== Caenorhabditis elegans CELE_F28H1.4 MARVEL domain-containing protein [P83386] ==

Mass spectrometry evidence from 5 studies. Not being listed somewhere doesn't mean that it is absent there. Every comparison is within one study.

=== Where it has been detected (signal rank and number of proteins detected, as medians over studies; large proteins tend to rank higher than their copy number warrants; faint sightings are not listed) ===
* dauer larva  rank 1900 of 3100 (1 study)
* whole body  rank 3100 of 4900 (2 studies, 3000 to 3200)
* whole animal  rank 4100 of 6000 (1 study)

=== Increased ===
* whole adult C. elegans worms; day 15 vs day 1 of adulthood, wild type: 1.8-fold (n=4)

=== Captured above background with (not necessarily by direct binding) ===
* streptavidin pull-downs of biotinylated proteins from whole L4/young adult Caenorhabditis elegans MP3 strain; SUTU-7::TurboID pull-down in maco-1 mutant vs SEC-61.B TurboID control: 2.6-fold (n=3)